== Positive-mode lipid profile of oleic acid-loaded human Huh7 hepatoma cells carrying an empty vector ==

Huh7 human hepatoma cells carrying an empty expression vector were the control for cells in which GCKR or PPP1R3B, genes with variants linked to fatty liver disease, were overexpressed or knocked down. After a day in delipidated serum, the cells received 200 µM albumin-bound oleic acid for 24 hours, which pushes hepatocyte-like cells to store triglycerides in lipid droplets. Positive-ion mode captures choline phospholipids, sphingomyelins, glycerides and cholesteryl esters.

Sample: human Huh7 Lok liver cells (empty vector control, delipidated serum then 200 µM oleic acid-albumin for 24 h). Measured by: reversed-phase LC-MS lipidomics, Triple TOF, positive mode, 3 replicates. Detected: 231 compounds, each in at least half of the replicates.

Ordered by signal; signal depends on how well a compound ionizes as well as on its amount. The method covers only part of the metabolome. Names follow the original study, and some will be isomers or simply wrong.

PC 36:2
TG 54:3
PE 38:4
SM 34:1
TG 52:2
PC 32:0
TG 52:3
TG 54:4
PC 36:4
TG 54:2
TG 56:4
TG 50:3
TG 50:2
PE 38:5
TG 52:4
TG 56:3
SM 34:0
SM 42:2
TG 56:5
TG 48:2
TG 54:5
DG 36:2
PE 34:2
TG 58:5
TG 50:4
SM 32:1
PE 36:4
TG 52:5
TG 58:4
TG 48:3
TG 56:2
PE 36:3
TG 50:1
TG 52:1
PE 34:1
TG 48:1
DG 38:3
DG 34:2
LPC 18:1
TG 54:1
SM 34:2
PE 40:7
SM 42:1
TG 46:2
TG 51:2
TG 58:3
PC 34:4
TG 53:3
SM 36:1
TG 46:1
TG 56:6
TG 51:3
LPC 16:0
TG 53:2
PE 40:5
DG 36:3
TG 60:3
TG 54:6
TG 58:8
DG 38:4
TG 60:5
TG 58:7
TG 58:6
TG 53:4
LPE 18:0
TG 60:6
TG 49:2
SM 38:1
SM 36:2
LPC P-18:0
TG 49:1
TG 55:3
TG 50:5
TG 58:2
TG 46:3
TG 56:7
SM 40:1
TG 56:8
TG 55:4
SM 41:1
TG 60:4
DG 32:2
SM 41:2
SM 40:2
TG 55:5
SM 33:1
SM 43:2
SM 32:0
DG 36:4
PE 37:4
TG 49:3
TG 44:1
DG 40:4
LPC 18:0
LPC 20:4
TG 51:4
PC 38:3
TG 55:2
TG 51:1
TG 52:6
TG 53:5
TG 54:7
TG 60:8
PE 38:7
TG 60:7
PC 30:3
TG 50:0
DG 34:3
TG 46:0
TG 60:9
TG 44:2
DG 32:0
TG 53:1
DG 32:1
TG 57:4
PE 32:2
SM 44:2
PC 40:5
DG 36:1
DG 38:2
TG 56:1
LPE 20:4
TG 52:0
DG 38:5
PE 39:6
TG 62:7
PE 42:6
TG 48:0
CE 18:1
LPE 20:3
PC 32:5
DG 30:1
LPC 18:2
DG 33:1
SM 35:2
PE 42:8
TG 56:9
TG 54:8
DG 40:7
DG 35:2
DG 34:0
TG 55:1
TG 60:10
TG 62:8
SM 42:0
SM 40:0
DG 40:3
TG 42:1
SM 41:0
PC 36:7
DG 40:6
PC 36:6
LPE 16:0
TG 58:9
LPC 20:3
TG 58:10
SM 37:1
LPC 20:2
SM 43:1
LPE 22:6
DG 35:3
PE 30:1
TG 57:2
TG 53:0
SM 38:2
PC 40:8
LPC P-20:0
TG 62:10
DG 30:0
PC 31:3
PC 40:10
DG 35:1
PC P-36:4
PC 35:5
DG 38:1
LPE 20:2
PE P-18:0
TG 42:0
PC 40:9
DG 40:5
LPE 16:1
LPC 16:1
LPE 18:2
CE 20:2
DG 33:2
LPC 19:0
CE 22:6
SM 43:0
SM 31:1
DG 42:5
DG 40:2
SM 30:0
LPC 20:1
TG 49:0
PE P-36:1
PC 37:5
PC 42:10
TG 56:0
SM 44:1
SM 30:1
DG 31:0
TG 60:11
CE 18:2
TG 56:10
PC 38:9
DG 42:1
SM 33:0
DG 38:6
TG 62:9
LPC 14:0
TG 64:8
PC 40:7
PC 33:3
TG 55:8
LPC 18:3
SM 31:0
SM 33:2
DG 38:7
CE 24:1
LPC 15:0
DG 33:0
TG 58:11
LPC 20:0
TG 40:0
LPE 20:1
PC P-40:3
SM 32:2
LPC 20:5
MG 18:0
DG 40:8
PC P-42:5

PC 36:2 leads, and triglycerides such as TG 54:3 and TG 52:2 are among the strongest features, as expected when oleate is esterified and stored in lipid droplets. Sphingomyelin SM 34:1 and the diglyceride DG 36:2 are also prominent. Signal depends on how readily each class ionizes, so intensities compare best within a class.